SLC27A4 (Long-chain fatty acid transport protein 4), Homo sapiens [Q6P1M0] (entries 1 to 225 of 676)

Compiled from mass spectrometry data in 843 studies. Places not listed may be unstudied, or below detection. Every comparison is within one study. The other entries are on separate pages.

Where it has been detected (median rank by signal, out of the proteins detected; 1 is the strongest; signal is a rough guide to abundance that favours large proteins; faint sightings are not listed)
• jejunal enterocytes  #320 of 6200 (1 study)
• small intestine epithelium  #160 of 890 (1 study)
• jejunal mucosa  #550 of 6400 (1 study)
• NUGC-4 cells  #400 of 2300 (1 study)
• N/TERT-1 keratinocytes  #800 of 6900 (1 study)
• organotypic epidermis  #840 of 6700 (1 study)
• K029A cells  #870 of 6600 (1 study)
• AGS cells  #900 of 5300 (3 studies, 800 to 2700)
• MCF7 and T47D cells  #1100 of 7400 (1 study)
• NCI-H660 cells  #1200 of 9500 (1 study)
• PSN1 cells  #1300 of 8900 (1 study)
• GP2d cells  #1100 of 6200 (1 study)
• MKN45 cells  #720 of 2400 (1 study)
• NB1 cells  #1300 of 8300 (2 studies, 870 to 1800)
• skin organoid epidermis  #1200 of 7100 (1 study)
• white matter  #1200 of 6900 (1 study)
• epidermis  #650 of 1900 (3 studies, 650 to 910)
• LM2 cells  #1300 of 7400 (1 study)
• dermal microvascular endothelial cells  #1200 of 6700 (2 studies, 990 to 1500)
• BT-474 cells  #1400 of 7700 (2 studies, 1200 to 1500)
• blood platelets  #880 of 3200 (3 studies, 550 to 1200)
• proximal tubular epithelial cells  #1200 of 6400 (1 study)
• low-grade serous ovarian cancer cells  #910 of 3400 (1 study)
• RKO cells  #1300 of 5600 (8 studies, middle half 1100 to 1700)
• substantia nigra  #1200 of 5000 (2 studies, 1200 to 1300)
• RC-K8 cells  #1600 of 7800 (1 study)
• cervical squamous cell carcinoma cells  #1400 of 6300 (1 study)
• naive pluripotent stem cells  #1200 of 4300 (1 study)
• HCCLM3 cells  #1400 of 5800 (1 study)
• KM12C cells  #1500 of 6800 (1 study)
• trophectoderm-like cells  #1700 of 8600 (1 study)
• iPSC-derived neuronal cells  #1600 of 7600 (1 study)
• 1321N1 cells  #1900 of 11000 (1 study)
• DU145 cells  #1500 of 6200 (2 studies, 1000 to 2000)
• KM12SM cells  #1600 of 6700 (1 study)
• 293T cells  #1700 of 7600 (1 study)
• 293T cells (Homo sapiens with Severe acute respiratory syndrome coronavirus 2)  #1700 of 7600 (1 study)
• intestine  #980 of 2600 (1 study)
• prefrontal cortex  #1800 of 8500 (1 study)
• Hs 578T cells  #1500 of 5800 (1 study)
• colon goblet cells  #1600 of 6800 (1 study)
• D283 Med cells  #1900 of 9600 (1 study)
• OE19 cells  #1100 of 3200 (1 study)
• esophagus  #1400 of 4600 (4 studies, 890 to 2000)
• MEL202 R625G-DEG cells  #1800 of 7900 (1 study)
• LGG275 astrocytoma cells  #1500 of 5300 (1 study)
• entorhinal cortex  #1400 of 4800 (1 study)
• glioblastoma stem cells  #1000 of 2500 (1 study)
• SW1463 cells  #2000 of 8600 (1 study)
• metastatic pancreatic ductal adenocarcinoma tumor  #1800 of 7000 (1 study)
• DKFZ-BT40 cells  #1600 of 5600 (1 study)
• platelets  #1300 of 3500 (4 studies, 980 to 1500)
• renal proximal tubular epithelial cells (Homo sapiens with BK polyomavirus)  #1900 of 7500 (1 study)
• A549-hACE2 cells (Homo sapiens with Severe acute respiratory syndrome coronavirus 2)  #1800 of 6700 (1 study)
• SK-MEL-28 cells  #2300 of 11000 (1 study)
• DKFZ-BT66 cells  #1700 of 5700 (1 study)
• A549-hACE2 cells  #1800 of 6700 (1 study)
• renal proximal tubular epithelial cells  #1900 of 7500 (1 study)
• HaCaT cells  #1900 of 7100 (4 studies, 1300 to 2700)
• A673 cells  #1700 of 5900 (2 studies, 1400 to 2000)
• kidney tubules  #1600 of 5000 (1 study)
• temporal cortex  #1500 of 4800 (2 studies, 1400 to 1600)
• cultured adipocytes  #1700 of 6000 (1 study)
• oocytes  #980 of 1900 (1 study)
• VM-Cub-1 cells  #1100 of 2400 (1 study)
• duodenum  #870 of 1500 (1 study)
• Mast97 cells  #2100 of 8700 (1 study)
• cultured cancer cells  #2100 of 8300 (1 study)
• SK-MEL-239 cells  #1600 of 4700 (1 study)
• KM12 cells  #1900 of 6700 (1 study)
• CA1 region of hippocampus  #1700 of 5300 (1 study)
• Ishikawa cells  #1700 of 5400 (2 studies, 1500 to 1800)
• blood serum  #840 of 1300 (1 study)
• OV231 cells  #2000 of 7200 (1 study)
• HFE145 cells  #1100 of 2400 (1 study)
• kidney tubular epithelial cells  #2200 of 9200 (1 study)
• LS180 cells  #2400 of 11000 (1 study)
• urothelial cells  #2000 of 7500 (1 study)
• U-87 MG cells  #2000 of 7400 (3 studies, 1700 to 2400)
• bladder cancer cell lines  #1600 of 4900 (1 study)
• MCF7-TR cells  #1300 of 3100 (1 study)
• blood  #1400 of 3400 (1 study)
• perirhinal cortex  #1700 of 4900 (1 study)
• RH36 cells  #1600 of 4300 (1 study)
• A549 cells (Homo sapiens with Simian adenovirus Y25 with Severe acute respiratory syndrome coronavirus 2)  #1900 of 6400 (1 study)
• urothelial cells (Homo sapiens with BK polyomavirus)  #2100 of 7500 (1 study)
• RMG-1 cells  #1200 of 2500 (1 study)
• H441 cells  #2100 of 7600 (3 studies, 1900 to 2300)
• RD cells  #2200 of 7700 (2 studies, 1900 to 2400)
• LNCaP cells  #1900 of 6000 (7 studies, 650 to 3100)
• T24 cells  #2200 of 7700 (2 studies, 2100 to 2300)
• gastric cancer cell lines  #2200 of 7500 (1 study)
• jejunal enteroids  #2000 of 6700 (1 study)
• granulosa cells  #1800 of 5200 (2 studies, 1100 to 2500)
• LS1034 cells  #2200 of 7900 (1 study)
• 22Rv1 cells  #1900 of 5600 (6 studies, 550 to 3500)
• BT-20 cells  #2000 of 6000 (2 studies, 1400 to 2500)
• SaOS-2 cells  #2100 of 7000 (1 study)
• H4 cells  #1800 of 5100 (1 study)
• pancreatic cancer cells  #2100 of 7000 (2 studies, 2000 to 2200)
• ileum  #1500 of 3500 (1 study)
• 2-cell embryo  #2000 of 6100 (1 study)
• Calu-3 cells (Homo sapiens with Severe acute respiratory syndrome coronavirus 2)  #2200 of 7400 (3 studies, 2200 to 4700)
• Caco-2 cells  #2200 of 7100 (2 studies, 1500 to 2800)
• MNT-1 cells  #2000 of 5800 (2 studies, 1900 to 2000)
• Huh7 cells  #2200 of 7400 (9 studies, middle half 2200 to 3100)
• meninges  #1300 of 2400 (1 study)
• liver spheroids  #2000 of 5900 (1 study)
• LNCaP AI cells  #2100 of 6700 (1 study)
• GSC456 glioblastoma stem cells  #2200 of 7000 (1 study)
• 1BR3-hTERT cells  #2300 of 7400 (1 study)
• induced hepatocytes  #2000 of 5900 (1 study)
• Huh7 cells (Homo sapiens with Severe acute respiratory syndrome coronavirus 2)  #2000 of 5900 (2 studies, 2000 to 2100)
• A549 cells (Homo sapiens with Human adenovirus C serotype 5)  #2000 of 5600 (1 study)
• iPSC-derived dopaminergic neurons  #2500 of 8800 (1 study)
• BE(2)-C cells  #2300 of 7400 (1 study)
• MCF10A cells  #2300 of 7200 (5 studies, 2100 to 2800)
• OVCAR-3 cells  #2500 of 8700 (2 studies, 2300 to 2600)
• endothelial colony forming cells  #2400 of 8300 (1 study)
• neural progenitor cells  #2300 of 7300 (3 studies, 1900 to 3800)
• THP-1 macrophages (Homo sapiens with Vaccinia virus)  #2300 of 7200 (1 study)
• skin  #1700 of 4100 (4 studies, 780 to 2400)
• patient-derived tumoroids  #2200 of 6600 (1 study)
• MFM223 and MDA-MB-231 cells  #2300 of 6900 (1 study)
• premotor cortex  #1700 of 3700 (1 study)
• hepatic stellate cells  #2200 of 6400 (1 study)
• BT-549 cells  #2300 of 7200 (2 studies, 1600 to 3100)
• glioma stem cells  #2300 of 7000 (3 studies, 1700 to 4100)
• transplanted colon organoids  #1900 of 4700 (1 study)
• monocyte-derived macrophages  #2100 of 5700 (7 studies, 1600 to 3000)
• induced neurons  #2300 of 6700 (4 studies, 1600 to 3000)
• breast tumor  #2000 of 4900 (3 studies, 1900 to 3200)
• MCF-7 cells  #2000 of 5000 (25 studies, middle half 1500 to 2300)
• CHP-212 cells  #1200 of 1900 (1 study)
• LX-2 cells  #2400 of 7300 (2 studies, 1400 to 3400)
• blood outgrowth endothelial cells  #2600 of 8300 (1 study)
• GAMG cells  #2400 of 7000 (2 studies, 2000 to 2700)
• HT-29 cells  #2500 of 7500 (5 studies, 1800 to 3100)
• MAST109 cells  #2700 of 8700 (1 study)
• ReN-derived astrocytes  #1400 of 2300 (1 study)
• U251 cells  #2300 of 6600 (2 studies, 1900 to 2800)
• MelJuSo cells  #2300 of 6700 (1 study)
• WM239A cells  #2400 of 7200 (1 study)
• U2OS cells  #2400 of 6600 (13 studies, middle half 2000 to 2700)
• Flp-In T-REx 293 cells  #2600 of 8300 (1 study)
• urothelial tumoroids  #1800 of 3800 (1 study)
• iPSC-derived midbrain progenitor cells  #2400 of 6700 (1 study)
• A549 cells (Homo sapiens with Influenza A virus)  #2700 of 8600 (3 studies, 1700 to 3100)
• PC-3 cells  #2300 of 6400 (9 studies, middle half 2100 to 2700)
• Huh1 cells  #2200 of 5900 (2 studies, 1600 to 2900)
• valve interstitial cells  #2600 of 7600 (1 study)
• HT-1080 cells  #2400 of 6600 (4 studies, 1800 to 3300)
• liver sinusoidal endothelial cells  #2400 of 6800 (1 study)
• limbal epithelial stem cells  #1900 of 4100 (1 study)
• HUVEC  #2600 of 7500 (4 studies, 2100 to 3400)
• sperm  #2100 of 5000 (4 studies, 1800 to 2500)
• VL-17A cells  #2300 of 6100 (1 study)
• HSMM-C3 cells  #1900 of 4100 (1 study)
• iPSC-derived neural cells  #2700 of 8300 (1 study)
• JHOC-5 cells  #2500 of 6900 (2 studies, 1700 to 3200)
• HEK293 cells  #2400 of 6800 (37 studies, middle half 2100 to 2800)
• germinal vesicle oocytes  #2300 of 6000 (1 study)
• SNU-C5 cells (Homo sapiens with Escherichia coli)  #2800 of 9100 (1 study)
• bone marrow stromal stem cells  #1800 of 3700 (1 study)
• NIH:OVCAR-3 cells  #2100 of 4900 (1 study)
• stratum corneum  #1800 of 3500 (1 study)
• RPMI-8226 cells  #2300 of 6200 (2 studies, 2200 to 2500)
• NCI-H1568 cells  #2500 of 7200 (1 study)
• cultured breast cell line  #2500 of 6900 (1 study)
• KCNR cells  #2800 of 8700 (1 study)
• MDA-MB-468 cells  #2500 of 6700 (3 studies, 2400 to 2800)
• A549 cells  #2500 of 6900 (21 studies, middle half 2200 to 2900)
• KM12L4a cells  #2300 of 5600 (1 study)
• H1299 cells  #2600 of 7500 (2 studies, 2100 to 3200)
• SK-BR-3 cells  #2300 of 5600 (3 studies, 2200 to 2700)
• macrophages  #1800 of 3600 (2 studies, 1200 to 2400)
• AC16 cells  #2400 of 6500 (2 studies, 1600 to 3300)
• SCC-25 cells  #1700 of 3300 (1 study)
• AsPC-1 cells  #2500 of 6700 (1 study)
• mature monocyte-derived dendritic cells  #1900 of 3800 (1 study)
• cerebral cortex  #2200 of 5500 (5 studies, 1900 to 2500)
• CD4+ T cells  #2700 of 7700 (2 studies, 1700 to 3700)
• hTERT RPE-1 cells  #2700 of 7800 (2 studies, 1200 to 4200)
• bronchoalveolar lavage fluid  #2100 of 4600 (1 study)
• medulloblastoma  #2800 of 8200 (1 study)
• cardiac endothelial cells  #2800 of 8400 (1 study)
• kidney  #2400 of 6400 (1 study)
• cardiac organoids  #1800 of 3400 (1 study)
• HUVEC-CS cells  #2400 of 5900 (1 study)
• placenta barrier model  #2600 of 7000 (1 study)
• medulloblastoma tumor  #2800 of 8300 (1 study)
• coronary artery endothelial cells  #2100 of 4800 (1 study)
• heart left ventricle  #2500 of 6800 (2 studies, 2200 to 2900)
• OE33 cells  #2100 of 4600 (2 studies, 1700 to 2500)
• HEK293T cells  #2500 of 6300 (30 studies, middle half 1900 to 3000)
• primary hepatocytes  #2300 of 5400 (2 studies, 2200 to 2400)
• astrocytes (Homo sapiens with Human immunodeficiency virus 1 with Severe acute respiratory syndrome coronavirus 2)  #2300 of 5600 (1 study)
• bile duct  #2100 of 4600 (1 study)
• subcutaneous adipose tissue  #2000 of 3900 (1 study)
• keratinocytes  #2000 of 4100 (4 studies, 1100 to 2600)
• lentoid bodies  #2900 of 8700 (1 study)
• SK-OV-3 cells  #2200 of 4900 (2 studies, 2100 to 2300)
• AML blasts  #2400 of 5800 (2 studies, 2300 to 2500)
• glioblastoma cells  #2700 of 7200 (3 studies, 2000 to 2900)
• PEO1 cells  #2500 of 6300 (1 study)
• KYSE-270 cells  #2900 of 8300 (1 study)
• Caco-2 cells (Homo sapiens with Severe acute respiratory syndrome coronavirus 2)  #2500 of 6100 (2 studies, 2200 to 2700)
• oral squamous cell carcinoma  #2100 of 4600 (1 study)
• A431 cells  #2800 of 7900 (3 studies, 2600 to 5400)
• HepG2 cells  #2700 of 7000 (16 studies, middle half 2100 to 3200)
• iPSC-derived astrocytes  #2600 of 6800 (4 studies, 880 to 2900)
• NCI-H929 cells  #2900 of 8500 (1 study)
• astrocytes (Homo sapiens with Severe acute respiratory syndrome coronavirus 2)  #2400 of 5600 (1 study)
• Panc 10.05 cells  #2400 of 5500 (1 study)
• glioblastoma primary cells  #1800 of 3200 (1 study)
• iPSC-derived endothelial cells  #2600 of 6700 (1 study)
• HFFF-TERT fibroblasts (Homo sapiens with Human betaherpesvirus 5)  #2700 of 7000 (2 studies, 1800 to 3500)
• urothelial tumor cells  #2000 of 3700 (1 study)
• frontal cortex  #2100 of 4100 (3 studies, 1600 to 3900)
• SNU-C5 cells  #2900 of 8000 (1 study)
• liver endothelial cells  #3000 of 8400 (1 study)
• NALM-6 cells  #2900 of 8100 (1 study)
• T47D cells  #2400 of 5600 (5 studies, 1400 to 2600)
• foreskin fibroblasts  #2800 of 7200 (1 study)
• hippocampal graft (Homo sapiens with Mus musculus)  #2800 of 7600 (1 study)